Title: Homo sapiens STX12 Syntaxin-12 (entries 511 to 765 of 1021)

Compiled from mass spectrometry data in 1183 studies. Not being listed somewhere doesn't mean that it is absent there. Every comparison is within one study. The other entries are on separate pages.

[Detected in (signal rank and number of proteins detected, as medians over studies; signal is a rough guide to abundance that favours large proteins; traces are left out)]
• urothelial cells; #3000 of 7500 (1 study)
• heart left ventricle; #2500 of 5500 (3 studies, 850 to 2600)
• WaGa cells (Homo sapiens with Merkel cell polyomavirus); #2200 of 4200 (1 study)
• mammary xenograft tumor (Homo sapiens with Mus musculus); #3100 of 8100 (1 study)
• RPMI-8226 cells; #2700 of 6200 (2 studies, 2600 to 2800)
• bladder cancer cell lines; #2400 of 4900 (1 study)
• colon submucosa/wall; #1900 of 3000 (1 study)
• KMS-34 cells; #2400 of 4700 (1 study)
• urothelial cells (Homo sapiens with BK polyomavirus); #3000 of 7500 (1 study)
• HFFF2 cells (Homo sapiens with Human betaherpesvirus 5); #2900 of 6800 (1 study)
• SF188 cells; #1800 of 2800 (1 study)
• interventricular septum; #2600 of 5400 (1 study)
• skin tumor; #2800 of 6500 (1 study)
• cultured breast cell line; #2900 of 6900 (1 study)
• HFFF-TERT fibroblasts (Homo sapiens with Vaccinia virus); #2900 of 6900 (2 studies, 2700 to 3100)
• hepatocytes; #2400 of 4800 (4 studies, 1700 to 2900)
• luminal progenitor cells; #2700 of 5800 (1 study)
• urothelial tumoroids; #2200 of 3800 (1 study)
• MIA PaCa-2 cells; #2700 of 6100 (8 studies, middle half 2600 to 3100)
• HFFF-TERT fibroblasts (Homo sapiens with Human betaherpesvirus 5); #2900 of 7000 (2 studies, 2700 to 3200)
• SW480 and SW620 cells; #2100 of 3700 (1 study)
• RD cells (Homo sapiens with Enterovirus A71); #1800 of 2600 (1 study)
• RERF-LC-KJ cells; #2000 of 3300 (1 study)
• trophectoderm-like cells; #3300 of 8600 (1 study)
• SW480 cells; #2900 of 6900 (7 studies, 1700 to 4200)
• transplanted colon organoids; #2400 of 4700 (1 study)
• SK-N-SH cells; #2000 of 3300 (1 study)
• liver spheroids; #2700 of 5900 (1 study)
• lymphoma cell lines; #3400 of 9100 (1 study)
• BE(2)-C cells; #3100 of 7400 (1 study)
• OCI-AML2 cells; #2600 of 5200 (2 studies, 2100 to 3100)
• SKOV3-IP1 cells; #2800 of 6300 (1 study)
• paraganglioma; #2100 of 3500 (1 study)
• pancreatic ductal adenocarcinoma xenograft (Homo sapiens with Mus musculus); #1900 of 2800 (1 study)
• neutrophils; #2000 of 3200 (3 studies, 1100 to 2100)
• myocardium; #2800 of 6000 (1 study)
• Mono-Mac-6 cells; #2800 of 6000 (1 study)
• limbal epithelial stem cells; #2300 of 4100 (1 study)
• peripheral blood mononuclear cells; #2800 of 6100 (4 studies, 1900 to 3600)
• SUM159PT cells; #2700 of 5500 (5 studies, 860 to 3400)
• CD34+ hematopoietic stem/progenitor cells; #3000 of 7000 (1 study)
• mobilized peripheral blood CD34+ cells; #3300 of 8300 (1 study)
• C3A cells; #2100 of 3400 (1 study)
• HepAD38 cells; #2400 of 4400 (1 study)
• HFFF-TERT fibroblasts; #3000 of 6900 (2 studies, 2800 to 3200)
• occipital artery; #2400 of 4200 (1 study)
• SK-N-SH cells (Homo sapiens with West Nile virus); #2100 of 3200 (1 study)
• colorectal cancer organoids; #2900 of 6300 (2 studies, 2600 to 3200)
• exocrine pancreas; #2800 of 5800 (2 studies, 2500 to 3100)
• PSN1 cells; #3500 of 8900 (1 study)
• SEM cells; #3300 of 8100 (1 study)
• OVSAHO cells; #2600 of 5000 (1 study)
• renal proximal tubular epithelial cells; #3200 of 7500 (1 study)
• MM.1S cells; #2800 of 5900 (7 studies, 1800 to 4000)
• SW1990 cells; #3100 of 7000 (1 study)
• ileum; #2200 of 3500 (1 study)
• SK-N-SH cells (Homo sapiens with Japanese encephalitis virus); #2100 of 3200 (1 study)
• NB4 cells; #2600 of 4900 (2 studies, 1400 to 3800)
• Ishikawa cells; #2700 of 5400 (2 studies, 2400 to 3100)
• AML blasts; #2800 of 5800 (2 studies, 2800 to 2900)
• DU145 cells; #2900 of 6200 (2 studies, 2200 to 3700)
• UT-7 cells; #2900 of 5900 (1 study)
• A549 cells; #3200 of 7200 (19 studies, middle half 2900 to 3800)
• left ventricle; #2700 of 5000 (5 studies, 1900 to 2800)
• SK-BR-3 cells; #2800 of 5700 (2 studies, 2100 to 3500)
• skin-derived mast cells; #2400 of 4100 (1 study)
• HEL92.1.7 cells; #2900 of 5800 (1 study)
• dentate gyrus; #2600 of 4900 (1 study)
• peripheral blood leukemia cells; #2800 of 5600 (3 studies, 2500 to 3000)
• telencephalic organoids; #2900 of 5900 (1 study)
• Caki-1 cells; #2200 of 3400 (1 study)
• MEL202 R625G-DEG cells; #3400 of 7900 (1 study)
• GSC456 glioblastoma stem cells; #3200 of 7000 (1 study)
• cultured cancer cells; #3500 of 8300 (1 study)
• HBEC3-KT cells; #2600 of 4600 (1 study)
• NCI-H929 cells; #3600 of 8500 (1 study)
• HaCaT cells; #3300 of 7500 (4 studies, 1300 to 4400)
• PNT1A cells; #2800 of 5300 (1 study)
• HPAC cells; #3000 of 6100 (1 study)
• PL-21 cells; #2900 of 5700 (1 study)
• renal proximal tubular epithelial cells (Homo sapiens with BK polyomavirus); #3400 of 7500 (1 study)
• A549-ACE2 cells (Homo sapiens with Severe acute respiratory syndrome-related coronavirus); #2900 of 5700 (1 study)
• U1 cells (Homo sapiens with Human immunodeficiency virus 1); #3200 of 6400 (1 study)
• Kasumi-1 cells; #2800 of 5200 (2 studies, 1900 to 3800)
• HepG2 cells; #3200 of 6400 (18 studies, middle half 2300 to 3600)
• jejunal enteroids; #3200 of 6700 (1 study)
• Ramos cells; #2600 of 4500 (5 studies, 1300 to 2800)
• right atrial appendage; #2500 of 3900 (1 study)
• NALM-6 cells; #3600 of 8100 (1 study)
• honeycomb cyst airway; #2400 of 3500 (1 study)
• SNU-C5 cells (Homo sapiens with Escherichia coli); #3800 of 9100 (1 study)
• NT2-D1 cells; #2800 of 4800 (1 study)
• mesangial cells; #3300 of 6800 (1 study)
• pancreatic neuroendocrine neoplasm; #3400 of 7000 (1 study)
• CD8+ CAR-T cells; #3200 of 6400 (1 study)
• peripheral blood leukocytes; #2600 of 4100 (1 study)
• AML cells; #3200 of 6000 (3 studies, 2400 to 3200)
• SNU-C5 cells; #3700 of 8000 (1 study)
• MM6 cells; #3200 of 5900 (1 study)
• THP-1 cells (Homo sapiens with Semliki Forest virus); #2900 of 4900 (1 study)
• A549 cells (Homo sapiens with Human adenovirus C serotype 5); #3100 of 5600 (1 study)
• SK-N-BE(2) cells (Homo sapiens with Human alphaherpesvirus 3); #3100 of 5600 (1 study)
• Burkitt lymphoma tumor; #2900 of 4900 (1 study)
• A549 cells (Homo sapiens with Influenza B virus); #3000 of 5300 (1 study)
• A549-ACE2 cells; #3100 of 5700 (3 studies, 2100 to 3900)
• naive pluripotent stem cells; #2700 of 4300 (1 study)
• nasal epithelium ALI culture; #2700 of 4300 (1 study)
• N/TERT keratinocytes; #2900 of 4700 (1 study)
• fibroblasts (Homo sapiens with Murine respirovirus); #3600 of 7300 (1 study)
• SD-1 cells; #3200 of 5700 (1 study)
• BT-474 cells; #3300 of 6100 (3 studies, 3200 to 3500)
• RS4;11 cells; #3200 of 5800 (1 study)
• A549-ACE2 cells (Homo sapiens with Severe acute respiratory syndrome coronavirus 2); #3200 of 5700 (3 studies, 2100 to 3800)
• iPSC-derived cardioids; #2900 of 4600 (1 study)
• A549 cells (Homo sapiens with Severe acute respiratory syndrome coronavirus 2); #3300 of 6000 (2 studies, 2900 to 3700)
• nasal epithelium ALI culture (Homo sapiens with Severe acute respiratory syndrome coronavirus 2); #2800 of 4300 (1 study)
• peripheral blood AML blasts; #3200 of 5500 (1 study)
• EA.hy926 cells; #3800 of 7900 (2 studies, 3000 to 4600)
• blood neutrophils; #2800 of 4300 (3 studies, 1800 to 3100)
• intracellular in epithelial cells (Pseudomonas aeruginosa with Homo sapiens); #2800 of 4200 (1 study)
• 1BR3-hTERT cells; #3700 of 7400 (1 study)
• CD4+ CAR-T cells; #3100 of 5100 (1 study)
• GP2d cells; #3500 of 6700 (1 study)
• giant cell tumor of bone cells; #3600 of 7000 (1 study)
• LM3 cells; #3100 of 5300 (1 study)
• embryoid bodies; #3700 of 7200 (1 study)
• vertebra; #3300 of 5700 (1 study)
• cervical squamous cell carcinoma cells; #3500 of 6300 (1 study)
• JJN-3 cells; #4000 of 8400 (1 study)
• NBL-S cells; #2700 of 3900 (1 study)
• SCC13 cells; #2900 of 4400 (1 study)
• ovarian clear cell carcinoma cells; #3500 of 6100 (1 study)
• LUHMES cells; #3000 of 4700 (2 studies, 2300 to 3800)
• fibroblasts (Homo sapiens with Human betaherpesvirus 5); #3700 of 6900 (1 study)
• induced pluripotent stem cells; #3900 of 7900 (8 studies, middle half 3700 to 4200)
• PEO1 cells; #3500 of 6300 (1 study)
• prostate cancer organoids; #3800 of 7100 (1 study)
• HEL cells; #3300 of 5500 (1 study)
• EOL-1 cells; #3400 of 5900 (1 study)
• soleus muscle; #3500 of 5800 (1 study)
• pelvis bone marrow; #3400 of 5500 (1 study)
• T cells; #3200 of 4800 (4 studies, 2000 to 3700)
• 143B cells; #3100 of 4500 (1 study)
• kidney tubules; #3200 of 5000 (1 study)
• MDA-MB-468 cells; #3800 of 6700 (3 studies, 3200 to 3900)
• KM12C cells; #3800 of 6800 (1 study)
• KM12SM cells; #3800 of 6700 (1 study)
• A549 cells (Homo sapiens with Simian adenovirus Y25 with Severe acute respiratory syndrome coronavirus 2); #3700 of 6400 (1 study)
• SIG-M5 cells; #3600 of 5800 (1 study)
• JeKo-1 cells; #3500 of 5500 (1 study)
• HLE-B3 cells; #3200 of 4600 (1 study)
• iPSC-derived cardiac cells; #4000 of 6800 (1 study)
• SKM-1 cells; #3700 of 6000 (1 study)
• Ewing sarcoma xenograft tumors (Homo sapiens with Mus musculus); #3600 of 5600 (1 study)
• SW620 cells; #4100 of 7300 (2 studies, 3600 to 4600)
• A2780 cells; #4100 of 7300 (3 studies, 2800 to 4600)
• MDA-MB-231-LM2 cells; #3600 of 5600 (1 study)
• HL-60 cells; #3600 of 5500 (2 studies, 3300 to 4000)
• colon cancer cells; #3800 of 6100 (1 study)
• embryonic stem cells; #4400 of 8100 (4 studies, 2400 to 4700)
• NCI-H292 cells; #3800 of 6000 (1 study)
• PLB-985 cells; #3800 of 5900 (1 study)
• ME-1 cells; #3700 of 5800 (1 study)
• TIG-3 cells; #4000 of 6700 (1 study)
• HCCLM3 cells; #3800 of 5800 (1 study)
• LM2 cells; #4300 of 7400 (1 study)
• MOLT-4 cells; #4000 of 6100 (1 study)
• metastatic pancreatic ductal adenocarcinoma tumor; #4200 of 7000 (1 study)
• HaCaT cells (Homo sapiens with Human alphaherpesvirus 1); #4100 of 6600 (1 study)
• SNU-423 cells; #4100 of 6600 (1 study)
• SET-2 cells; #3900 of 5900 (1 study)
• A549-hACE2 cells (Homo sapiens with Severe acute respiratory syndrome coronavirus 2); #4300 of 6700 (1 study)
• A375R cells; #3900 of 5600 (1 study)
• A549-hACE2 cells; #4300 of 6700 (1 study)
• A549 cells (Homo sapiens with Influenza A virus); #4800 of 8600 (3 studies, 3000 to 5400)
• iPSC-derived midbrain progenitor cells; #4300 of 6700 (1 study)
• KG-1 cells; #4100 of 6000 (1 study)
• A-498 cells; #4600 of 7400 (1 study)
• OCI-AML5 cells; #4100 of 5900 (1 study)
• cultured adipocytes; #4100 of 6000 (1 study)
• Hep3B2.1-7 cells; #4400 of 6600 (1 study)

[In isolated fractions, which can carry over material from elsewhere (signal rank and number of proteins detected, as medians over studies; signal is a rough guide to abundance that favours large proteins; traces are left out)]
• HEK293T cells, lysosomes; #42 of 2700 (1 study)
• MRC-5 cells, membranes; #130 of 2800 (1 study)
• IMR-5 cells, plasma membrane; #160 of 4500 (1 study)
• SK-N-AS cells, plasma membrane; #200 of 4400 (1 study)
• K562 cells, lysosomes; #210 of 3700 (1 study)
• rhabdomyosarcoma cells, membranes; #240 of 4500 (1 study)
• SK-N-BE(2)-C cells, plasma membrane; #260 of 4900 (1 study)
• NGP cells, plasma membrane; #280 of 5500 (1 study)
• myoblasts, membranes; #210 of 3000 (1 study)
• SH-SY5Y cells, plasma membrane; #270 of 4600 (1 study)
• Kelly cells, plasma membrane; #240 of 3400 (1 study)
• NBL-S cells, plasma membrane; #300 of 4800 (1 study)
• P493-6 cells, membranes; #250 of 2700 (1 study)
• iPSC-derived motor neurons, synaptosomes; #280 of 3300 (1 study)
• neuroblastoma xenograft, plasma membrane; #330 of 4300 (1 study)
• HEK293T cells, extracellular vesicles; #250 of 2300 (4 studies, 210 to 580)
• NLF cells, plasma membrane; #360 of 4300 (1 study)
• hippocampus, lysis buffer extract; #360 of 4300 (1 study)
• hippocampus, RIPA buffer extract; #410 of 4200 (1 study)
• ARPE-19 cells, late endosomes; #320 of 2400 (1 study)
• SHEP21N cells, membranes; #380 of 3200 (1 study)
• IMR-90 cells, lysosomes; #240 of 1300 (1 study)
• NB-EBC1 cells, plasma membrane; #500 of 5000 (1 study)
• MCF10A cells, extracellular vesicles; #230 of 1000 (1 study)
• MCF7 cells, extracellular vesicles; #240 of 940 (1 study)
• K562 cells, lysosomal insoluble fraction; #490 of 3600 (1 study)
• ARPE-19 cells, early endosomes; #420 of 2600 (1 study)
• stomach, ultrafiltrate below 10 kDa; #370 of 1700 (1 study)
• lung adenocarcinoma cell lines, membranes; #420 of 2200 (1 study)
• HUVEC, extracellular matrix deposit; #380 of 1700 (1 study)
• virions (Human betaherpesvirus 5 with Homo sapiens); #450 of 2300 (2 studies, 210 to 700)
• adipocytes, mitochondria; #430 of 2000 (1 study)
• retina, RIPA buffer extract; #660 of 4600 (1 study)
• HEK293T cells, microsomes; #740 of 5600 (1 study)
• THP-1 macrophages, lipid droplets; #390 of 1600 (1 study)
• HEK293F cells, microsomes; #600 of 3500 (1 study)
• fibroblasts, organelles (Homo sapiens with Murine respirovirus); #840 of 6700 (1 study)
• angular gyrus, sarkosyl-insoluble fraction; #900 of 7500 (1 study)
• dermal fibroblasts, extracellular matrix; #400 of 1400 (1 study)
• IMR-90 cells, soluble fraction; #960 of 7100 (1 study)
• PNT2 cells, membranes; #630 of 3000 (1 study)
• fibroblasts, organelles; #950 of 6700 (1 study)
• HEK293 cells, nucleoplasm; #740 of 4000 (1 study)
• Expi293F cells, extracellular vesicles; #630 of 2900 (1 study)
• seminal plasma, extracellular vesicles; #570 of 2200 (1 study)
• iPSC-derived astrocytes, extracellular vesicles (Homo sapiens with JC polyomavirus); #730 of 3600 (1 study)
• umbilical vein endothelial cells, mitochondria (Homo sapiens with Acinetobacter baumannii); #620 of 2600 (1 study)
• N/TERT keratinocytes, cell surface; #660 of 2800 (1 study)
• HEK293 cells, mitochondria; #900 of 5200 (4 studies, 790 to 1700)
• vascular smooth muscle cells, extracellular vesicles; #790 of 3900 (1 study)
• NCCIT cells, membranes; #750 of 3400 (1 study)
• iPSC-derived astrocytes, extracellular vesicles; #810 of 3600 (1 study)
• ascites, extracellular vesicles; #730 of 2900 (1 study)
• HUVEC, culture medium; #760 of 3100 (1 study)
• retinal pigment epithelium, mitochondria-enriched fraction; #890 of 4100 (1 study)
• brain white matter, myelin; #950 of 4600 (1 study)
• IMR-90 cells, insoluble fraction; #1200 of 7300 (1 study)
• cerebral cortex, microvessels; #1100 of 6100 (1 study)
• iPSC-derived astrocytes, culture medium; #810 of 3100 (1 study)
• foreskin fibroblasts, cytoplasm; #1300 of 5900 (1 study)
• glioblastoma cells, mitochondria-associated membranes; #1500 of 7500 (1 study)
• retina, lysis buffer extract; #1100 of 4400 (1 study)
• LAPC-4 cells, extracellular vesicles; #1300 of 5600 (1 study)
• angular gyrus, Sarkosyl-soluble fraction; #1100 of 4000 (1 study)
• white matter, extracellular vesicles; #1000 of 3500 (1 study)
• A549 cells, late endosomes (Homo sapiens with Influenza A virus); #1500 of 7200 (1 study)
• LS1034 cells, culture medium; #1400 of 5700 (1 study)
• engineered vascular tissue, soluble extract; #1700 of 8100 (1 study)
• A549 cells, early endosomes (Homo sapiens with Influenza A virus); #2100 of 7400 (1 study)

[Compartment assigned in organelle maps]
• Golgi apparatus, including endosome and lysosome; HCC827 cells, MCF7 cells, NCI-H322 cells, U251 cells
• endosome; U2OS cells
• cytoplasm (UniProt gives endosome membrane and Golgi); MRC-5 cells

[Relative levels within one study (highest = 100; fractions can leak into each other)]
• central nervous system cancer cell lines 100, bone cancer cell lines 80, skin cancer cell lines 72, prostate cancer cell lines 72, down to haematopoietic and lymphoid cancer cell lines 45
• BT-549 cells 100, HCC70 cells 82, MCF7 cells 58, HCC1954 cells 54, down to LCC2 cells 41